== NIT2 (Omega-amidase NIT2) in Homo sapiens (entries 1 to 253 of 1012) ==

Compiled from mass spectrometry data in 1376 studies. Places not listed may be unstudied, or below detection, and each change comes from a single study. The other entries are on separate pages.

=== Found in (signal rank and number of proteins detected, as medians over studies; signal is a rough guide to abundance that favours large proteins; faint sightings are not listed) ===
• pancreatic tumor epithelium [#86 of 3200 (1 study)]
• pancreatic tumor stroma [#110 of 1900 (1 study)]
• mammary xenograft tumor (Homo sapiens with Mus musculus) [#300 of 8100 (1 study)]
• lung alveoli [#160 of 1700 (1 study)]
• high-grade glioma [#270 of 4600 (1 study)]
• SCaBER cells [#300 of 5400 (1 study)]
• kidney tubulointerstitium [#350 of 6800 (1 study)]
• hepatocytes [#270 of 3500 (7 studies, 230 to 580)]
• liver [#310 of 4700 (21 studies, middle half 270 to 410)]
• leukemic stem/progenitor cells [#440 of 7800 (1 study)]
• head and neck squamous cell carcinoma tumor [#500 of 9200 (1 study)]
• intermediate monocytes [#350 of 4100 (1 study)]
• primary hepatocytes [#400 of 4900 (3 studies, 280 to 470)]
• mobilized peripheral blood CD34+ cells [#540 of 8300 (1 study)]
• PSN1 cells [#580 of 8900 (1 study)]
• ME-1 cells [#470 of 5800 (1 study)]
• SW1463 cells [#570 of 8600 (1 study)]
• adipocytes [#380 of 3700 (2 studies, 340 to 420)]
• cultured adipocytes [#490 of 6000 (1 study)]
• kidney [#330 of 2700 (10 studies, middle half 300 to 470)]
• low-grade serous ovarian cancer cells [#370 of 3400 (1 study)]
• OCI cells [#340 of 2900 (1 study)]
• MCF7 and T47D cells [#560 of 7400 (1 study)]
• kidney cortex [#450 of 4600 (2 studies, 210 to 680)]
• kidney tubules [#460 of 5000 (1 study)]
• liver perfusate [#86 of 170 (1 study)]
• RCC4 cells [#530 of 6300 (1 study)]
• HK-2 cells (Homo sapiens with Severe acute respiratory syndrome coronavirus 2) [#450 of 4300 (1 study)]
• microglia [#580 of 7200 (1 study)]
• nasal mucosa [#430 of 4000 (1 study)]
• Panc 10.05 cells [#510 of 5500 (1 study)]
• bile [#320 of 2000 (2 studies, 300 to 340)]
• mammary epithelial and breast cancer cell lines [#510 of 4300 (1 study)]
• hepatocyte spheroids [#440 of 3200 (3 studies, 440 to 610)]
• LS180 cells [#820 of 11000 (1 study)]
• liver metastasis [#660 of 7000 (1 study)]
• retinal pigment epithelium [#670 of 7100 (1 study)]
• KM12C cells [#660 of 6800 (1 study)]
• MRC-5 cells (Homo sapiens with Simian adenovirus Y25 with Severe acute respiratory syndrome coronavirus 2) [#620 of 5900 (1 study)]
• Patu-T cells [#430 of 2800 (1 study)]
• A549 cells (Homo sapiens with Simian adenovirus Y25 with Severe acute respiratory syndrome coronavirus 2) [#660 of 6400 (1 study)]
• iris [#440 of 2800 (1 study)]
• HL-60 cells [#570 of 4600 (6 studies, 410 to 1900)]
• KM12SM cells [#690 of 6700 (1 study)]
• CHME3 cells [#520 of 3800 (1 study)]
• skin organoid epidermis [#720 of 7100 (1 study)]
• right ventricle myocardium [#440 of 2600 (1 study)]
• prostate [#430 of 2500 (3 studies, 380 to 1300)]
• SW1990 cells [#720 of 7000 (1 study)]
• choroid plexus organoids [#690 of 6300 (1 study)]
• EA.hy926 cells [#770 of 7900 (2 studies, 740 to 800)]
• RC-K8 cells [#770 of 7800 (1 study)]
• lung airway cells [#340 of 1500 (1 study)]
• peripheral blood leukocytes [#570 of 4100 (1 study)]
• VL-17A cells [#700 of 6100 (1 study)]
• low-grade serous ovarian carcinoma cell lines [#660 of 5500 (1 study)]
• Kasumi-1 cells [#600 of 4500 (3 studies, 560 to 890)]
• tear fluid and conjunctival cells [#300 of 1100 (1 study)]
• skeletal muscle myotubes [#530 of 3400 (2 studies, 390 to 680)]
• BT40 cells [#620 of 4600 (1 study)]
• TEX cells [#750 of 6800 (1 study)]
• dermal interstitial fluid [#340 of 1300 (1 study)]
• anus [#480 of 2600 (1 study)]
• prostate tumor orthograft (Homo sapiens with Mus musculus) [#520 of 3000 (1 study)]
• luminal progenitor cells [#730 of 5800 (1 study)]
• prefrontal cortex [#680 of 5100 (2 studies, 470 to 900)]
• CD34+ hematopoietic stem/progenitor cells [#800 of 7000 (1 study)]
• Caco-2 cells [#670 of 4900 (6 studies, 340 to 1800)]
• air-liquid interface bronchial epithelial cultures (Homo sapiens with Rhinovirus C) [#420 of 1900 (1 study)]
• SNU-C5 cells (Homo sapiens with Escherichia coli) [#920 of 9100 (1 study)]
• urothelial tumor cells [#590 of 3700 (1 study)]
• KMS-34 cells [#660 of 4700 (1 study)]
• liver microtissues [#360 of 1300 (1 study)]
• cultured breast cell line [#820 of 6900 (1 study)]
• Mast97 cells [#920 of 8700 (1 study)]
• organotypic epidermis [#810 of 6700 (1 study)]
• SK-MEL-28 cells [#1000 of 11000 (1 study)]
• pancreatic cancer cell lines [#580 of 3500 (1 study)]
• liver spheroids [#600 of 3700 (2 studies, 500 to 700)]
• A549-hACE2 cells [#810 of 6700 (1 study)]
• patient-derived tumoroids [#810 of 6600 (1 study)]
• SNU-C5 cells [#890 of 8000 (1 study)]
• LS1034 cells [#880 of 7900 (1 study)]
• U1 cells (Homo sapiens with Human immunodeficiency virus 1) [#800 of 6400 (1 study)]
• medulloblastoma [#870 of 7700 (2 studies, 760 to 990)]
• A549 cells (Homo sapiens with Severe acute respiratory syndrome coronavirus 2) [#640 of 4100 (4 studies, 410 to 920)]
• placenta barrier model [#840 of 7000 (1 study)]
• LNCaP cells [#710 of 5000 (8 studies, middle half 630 to 820)]
• synovial fibroblasts [#780 of 6000 (1 study)]
• intrahepatic cholangiocarcinoma cell lines [#520 of 2700 (1 study)]
• A549-hACE2 cells (Homo sapiens with Severe acute respiratory syndrome coronavirus 2) [#840 of 6700 (1 study)]
• gingival crevicular fluid [#310 of 880 (1 study)]
• cervical squamous cell carcinoma cells [#820 of 6300 (1 study)]
• Panc-1 cells [#780 of 5600 (8 studies, middle half 590 to 930)]
• OPM-2 cells [#940 of 8100 (1 study)]
• SK-N-SH cells (Homo sapiens with Severe acute respiratory syndrome coronavirus 2) [#710 of 4600 (1 study)]
• blood neutrophils [#650 of 3800 (9 studies, middle half 590 to 860)]
• LP-1 cells [#950 of 8100 (1 study)]
• myospheres [#520 of 2500 (1 study)]
• A549 cells (Homo sapiens with Influenza B virus) [#770 of 5300 (1 study)]
• PLB-985 cells [#820 of 5900 (1 study)]
• DAOY cells [#820 of 5900 (2 studies, 640 to 1000)]
• SIG-M5 cells [#820 of 5800 (1 study)]
• HaCaT cells (Homo sapiens with Human alphaherpesvirus 1) [#810 of 5800 (1 study)]
• HEK293A cells [#720 of 4400 (1 study)]
• MD55A3 cells [#960 of 7700 (1 study)]
• medulla oblongata [#590 of 2900 (1 study)]
• epidermis [#520 of 2300 (3 studies, 520 to 1000)]
• A431 cells [#860 of 6200 (4 studies, 470 to 1800)]
• trophectoderm-like cells [#1000 of 8600 (1 study)]
• medulloblastoma tumor [#1000 of 8300 (1 study)]
• A549 cells [#880 of 6200 (30 studies, middle half 700 to 1000)]
• cartilage chondrocytes [#630 of 3100 (1 study)]
• left atrium [#820 of 5300 (1 study)]
• BT-474 cells [#870 of 5800 (4 studies, 750 to 1400)]
• MAST109 cells [#1100 of 8700 (1 study)]
• endometrium [#720 of 4000 (1 study)]
• MV4-11 cells [#920 of 6300 (6 studies, 690 to 960)]
• OV81.2 cells [#980 of 7200 (1 study)]
• kidney tubular epithelial cells [#1100 of 9200 (1 study)]
• pancreatic cancer cells [#930 of 6300 (3 studies, 880 to 1400)]
• OCI-Ly1 cells [#1000 of 7900 (1 study)]
• AML cells [#900 of 5800 (4 studies, 440 to 1200)]
• hepatocyte-like cells [#670 of 3300 (1 study)]
• VCaP cells [#940 of 6300 (2 studies, 880 to 1000)]
• GP2d cells [#940 of 6200 (1 study)]
• WM239A cells [#1000 of 7200 (1 study)]
• GSC456 glioblastoma stem cells [#1000 of 7000 (1 study)]
• nasal secretions [#450 of 1400 (1 study)]
• right atrium [#870 of 5200 (2 studies, 850 to 890)]
• SKM-1 cells [#930 of 6000 (1 study)]
• ovarian carcinoma [#800 of 4400 (1 study)]
• Jurkat cells [#910 of 5600 (19 studies, middle half 630 to 1100)]
• stratum corneum [#720 of 3500 (1 study)]
• ovarian tumor [#1000 of 7300 (3 studies, 150 to 1700)]
• NIH:OVCAR-3 cells [#850 of 4900 (1 study)]
• jejunal enteroids [#1000 of 6700 (1 study)]
• PL-21 cells [#920 of 5700 (1 study)]
• UPMM2 cells [#670 of 3000 (1 study)]
• QBI-293 cells [#1000 of 7000 (1 study)]
• neutrophils [#680 of 3100 (4 studies, 270 to 700)]
• lymphoma cell lines [#1200 of 9100 (1 study)]
• glomeruli [#780 of 4000 (2 studies, 740 to 820)]
• OCI-AML2 cells [#900 of 5200 (2 studies, 810 to 990)]
• RT-112 cells [#630 of 2600 (2 studies, 500 to 770)]
• melanoma [#1100 of 7300 (3 studies, 640 to 1500)]
• type 2 skeletal muscle fibers [#550 of 1900 (1 study)]
• jejunal mucosa [#1000 of 6400 (1 study)]
• ovarian clear cell carcinoma cells [#990 of 6100 (1 study)]
• AML blasts [#960 of 5800 (2 studies, 530 to 1400)]
• EOL-1 cells [#970 of 5900 (1 study)]
• H441 cells [#1100 of 7700 (2 studies, 1100 to 1200)]
• NCI-H1568 cells [#1100 of 7200 (1 study)]
• mature monocyte-derived dendritic cells (Homo sapiens with human herpesvirus 1) [#790 of 3800 (1 study)]
• skin tumor [#1000 of 6500 (1 study)]
• iPSC-derived retinal pigment epithelium [#1100 of 7600 (1 study)]
• KCNR cells [#1200 of 8700 (1 study)]
• dental pulp stem cells [#860 of 4400 (1 study)]
• memory T cells [#970 of 5500 (1 study)]
• B-ALL cells [#560 of 1800 (1 study)]
• OCI-AML3 cells [#860 of 4300 (3 studies, 820 to 1100)]
• HFFF-TERT fibroblasts (Homo sapiens with Human betaherpesvirus 5) [#1100 of 7000 (2 studies, 990 to 1200)]
• naive T cells [#960 of 5400 (1 study)]
• tubulointerstitium [#470 of 1300 (1 study)]
• PC-3 cells [#1000 of 5800 (10 studies, middle half 910 to 1100)]
• Caco-2 cells (Homo sapiens with Severe acute respiratory syndrome coronavirus 2) [#930 of 5100 (4 studies, 480 to 1000)]
• breast [#850 of 4200 (4 studies, 710 to 1100)]
• Calu-3 cells (Homo sapiens with Severe acute respiratory syndrome coronavirus 2) [#1100 of 7400 (4 studies, 1000 to 1600)]
• type 1 skeletal muscle fibers [#570 of 1900 (1 study)]
• left ventricle myocardium [#690 of 2700 (2 studies, 450 to 920)]
• A2780 cells [#1000 of 6100 (4 studies, 680 to 1300)]
• JHOC-5 cells [#1100 of 6900 (2 studies, 560 to 1600)]
• substantia nigra [#920 of 4800 (3 studies, 860 to 1300)]
• Ewing sarcoma cells [#1100 of 7300 (1 study)]
• NUGC cells [#630 of 2200 (1 study)]
• epithelial cells [#710 of 2900 (1 study)]
• nasal epithelium ALI culture [#870 of 4300 (1 study)]
• gingival fibroblasts (Homo sapiens with Human alphaherpesvirus 1) [#960 of 5200 (1 study)]
• brown adipocytes [#740 of 3100 (1 study)]
• chronic lymphocytic leukemia cells [#830 of 3800 (3 studies, 540 to 1200)]
• hippocampal graft (Homo sapiens with Mus musculus) [#1200 of 7600 (1 study)]
• cholangiocytes [#1200 of 7500 (1 study)]
• articular chondrocytes [#1100 of 7200 (1 study)]
• subcutaneous adipose tissue [#750 of 3100 (4 studies, 370 to 1000)]
• temporal lobe [#830 of 3800 (1 study)]
• urothelial tumoroids [#840 of 3800 (1 study)]
• frontal cortex [#820 of 3700 (5 studies, 590 to 860)]
• SD-1 cells [#1000 of 5700 (1 study)]
• LX-2 cells [#1200 of 7300 (2 studies, 1100 to 1200)]
• ML-2 cells [#1000 of 5800 (1 study)]
• 92-1 cells [#740 of 2900 (1 study)]
• NB1 cells [#1300 of 8300 (2 studies, 1200 to 1300)]
• fibroblasts (Homo sapiens with human cytomegalovirus) [#1100 of 6600 (1 study)]
• tumor [#1100 of 6200 (1 study)]
• MDA-MB-468 cells [#1000 of 5600 (5 studies, 630 to 1300)]
• U937 cells [#1000 of 5400 (6 studies, 550 to 1400)]
• glioma stem cells [#1200 of 7000 (3 studies, 1100 to 2000)]
• A549 cells (Homo sapiens with Influenza A virus) [#1200 of 7100 (4 studies, 680 to 1800)]
• HBEC3-KT cells [#950 of 4600 (1 study)]
• prostate cancer cells [#1200 of 7100 (3 studies, 820 to 1700)]
• N/TERT keratinocytes [#960 of 4700 (1 study)]
• exocrine pancreas [#1100 of 5800 (2 studies, 1000 to 1100)]
• A673 cells [#1100 of 5900 (2 studies, 900 to 1300)]
• nasal epithelium ALI culture (Homo sapiens with Severe acute respiratory syndrome coronavirus 2) [#930 of 4300 (1 study)]
• mitral valve [#770 of 3000 (1 study)]
• pancreatic neuroendocrine neoplasm [#1200 of 7000 (1 study)]
• mesenchymal stem cells [#1100 of 6300 (3 studies, 1000 to 2600)]
• AsPC-1 cells [#900 of 4000 (3 studies, 720 to 1000)]
• hepatic progenitor cells [#820 of 3400 (1 study)]
• A375 cells [#1100 of 5900 (14 studies, middle half 960 to 1200)]
• semen [#600 of 1800 (1 study)]
• HUVEC-CS cells [#1100 of 5900 (1 study)]
• PANC-1 and stellate cell co-culture [#670 of 2200 (1 study)]
• thyroid gland [#900 of 4000 (3 studies, 900 to 1400)]
• iPSC-derived neuronal cells [#1300 of 7600 (1 study)]
• LS174T cells [#990 of 4700 (2 studies, 970 to 1000)]
• GAMG cells [#1200 of 7000 (2 studies)]
• honeycomb cyst airway [#850 of 3500 (1 study)]
• MCF10A cells [#960 of 4500 (10 studies, middle half 910 to 1200)]
• KBM-7 cells [#1200 of 7500 (1 study)]
• premotor cortex [#880 of 3700 (1 study)]
• epidermal keratinocytes [#780 of 2900 (3 studies, 570 to 1500)]
• HEL92.1.7 cells [#1100 of 5800 (1 study)]
• LM2 cells [#1200 of 7400 (1 study)]
• tear fluid [#710 of 2400 (7 studies, 290 to 1100)]
• Huh1 cells [#1100 of 5900 (2 studies, 810 to 1400)]
• A431/CCKBR cells [#860 of 3500 (1 study)]
• urothelial cells [#1300 of 7500 (1 study)]
• Huh7 cells (Homo sapiens with Severe acute respiratory syndrome coronavirus 2) [#1100 of 5900 (2 studies, 460 to 1800)]
• MFM223 and MDA-MB-231 cells [#1200 of 6900 (1 study)]
• HepaRG cells [#690 of 2200 (3 studies, 620 to 710)]
• pericytes [#1200 of 6500 (1 study)]
• JSQ-3 cells [#840 of 3300 (1 study)]
• hTERT RPE-1 cells [#1200 of 7100 (3 studies, 1100 to 1700)]
• monocyte-derived mature dendritic cells (Homo sapiens with Human alphaherpesvirus 1) [#920 of 3900 (1 study)]
• colon goblet cells [#1200 of 6800 (1 study)]
• PC-3 and PC-3M cells [#760 of 2600 (1 study)]
• RKO cells [#1100 of 5600 (8 studies, middle half 980 to 1200)]
• HGEK-16 gingival keratinocytes (Homo sapiens with Aggregatibacter aphrophilus) [#850 of 3300 (1 study)]
• UMRC-2 cells [#730 of 2400 (1 study)]
• anterior lens capsule [#1100 of 5500 (1 study)]
• HGEK-16 gingival keratinocytes (Homo sapiens with Aggregatibacter actinomycetemcomitans) [#860 of 3300 (1 study)]
• hippocampus [#960 of 4100 (4 studies, 650 to 1500)]
• bone marrow mesenchymal stem cells [#940 of 4000 (3 studies, 790 to 1600)]
• SCC61 cells [#860 of 3300 (1 study)]
• urothelial cells (Homo sapiens with BK polyomavirus) [#1300 of 7500 (1 study)]
• SK-MEL-2 cells [#1200 of 6600 (1 study)]
• MOLM-13 cells [#1000 of 4800 (4 studies, 880 to 1500)]
• T47D cells [#980 of 4300 (8 studies, middle half 900 to 1300)]
• UPMM3 cells [#850 of 3200 (1 study)]
• mature monocyte-derived dendritic cells [#920 of 3800 (1 study)]
• RERF-LC-KJ cells [#860 of 3300 (1 study)]
• prostate cancer organoids [#1300 of 7100 (1 study)]